**Rattus norvegicus Recql ATP-dependent DNA helicase Q1**

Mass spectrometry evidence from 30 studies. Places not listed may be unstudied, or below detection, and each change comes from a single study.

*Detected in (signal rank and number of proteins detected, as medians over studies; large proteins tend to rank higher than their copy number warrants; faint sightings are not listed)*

  spermatids | rank 320 of 4200 (1 study)
  spermatocytes | rank 420 of 4300 (1 study)
  testis | rank 760 of 3000 (4 studies, 680 to 1100)
  heart primordium | rank 1400 of 7200 (1 study)
  INS-1 832/13 cells | rank 1000 of 3200 (1 study)
  R28 cells | rank 1200 of 4200 (1 study)
  primitive heart tube | rank 1700 of 7100 (1 study)
  cardiomyocytes | rank 1600 of 5500 (1 study)
  INS-1E cells | rank 2400 of 10000 (1 study)
  NR8383 cells | rank 1900 of 6000 (1 study)
  thymus | rank 1600 of 3800 (1 study)
  RCS cells | rank 1500 of 3400 (1 study)
  bone marrow mesenchymal stromal cells | rank 2300 of 7300 (1 study)
  Sertoli cells | rank 1900 of 4400 (1 study)
  astrocytes | rank 1900 of 3700 (1 study)
  lung | rank 2900 of 7600 (2 studies, 2500 to 3300)
  atrial cardiomyocytes | rank 2300 of 4400 (1 study)
  prostate | rank 2300 of 3900 (1 study)
  oligodendrocyte precursor cells | rank 2300 of 3400 (1 study)
  submandibular gland | rank 2700 of 4700 (1 study)
  neurointermediate lobe of pituitary | rank 3400 of 7400 (2 studies, 3000 to 3800)
  heart | rank 3400 of 6400 (3 studies, 2500 to 4100)
  INS-1 cells | rank 3000 of 5000 (1 study)
  cultured neuronal cells | rank 3500 of 6300 (1 study)
  left atrium | rank 3500 of 5600 (1 study)
  right atrium | rank 3600 of 5700 (1 study)
  left ventricle | rank 3600 of 5400 (1 study)
  glomerulus | rank 4300 of 6200 (1 study)

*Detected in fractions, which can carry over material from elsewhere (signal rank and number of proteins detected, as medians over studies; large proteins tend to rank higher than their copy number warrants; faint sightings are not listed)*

  INS-1E cells, membranes | rank 1000 of 9300 (1 study)
  L6 myoblasts, membranes | rank 1700 of 6200 (1 study)

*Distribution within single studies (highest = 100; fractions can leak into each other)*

  testis 100, skeletal muscle 20, lung 11, spleen 11, down to brain 4
  testis 100, skeletal muscle 67, lung 18, kidney 9
  fractions of INS-1E cells: membranes 100, whole 33, nucleus 14, cytoplasm 3

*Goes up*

  3 days of differentiation vs undifferentiated myoblasts, in membrane-enriched fraction of rat L6 myoblast cell line differentiated into myotubes: 1.4-fold (n=3)
  7-day myotubes vs undifferentiated myoblasts, in membrane-enriched fraction of rat L6 myoblast cell line differentiated into myotubes: 1.3-fold (n=3)

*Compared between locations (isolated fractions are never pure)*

  cytoplasm vs total lysate, in Rattus norvegicus INS-1E cells: 13-fold lower (n=3)
  membrane fraction vs total lysate, in Rattus norvegicus INS-1E cells: 2.4-fold higher (n=3)
  nucleus vs total lysate, in Rattus norvegicus INS-1E cells: 2.5-fold lower (n=3)
  leg muscle vs kidney, in Rattus norvegicus: 8.2-fold higher (n=4)
  testis vs liver, both fresh frozen, in Rattus norvegicus: quantified only in testis frozen (n=4)
  testis vs kidney, in Rattus norvegicus: 12-fold higher (n=4)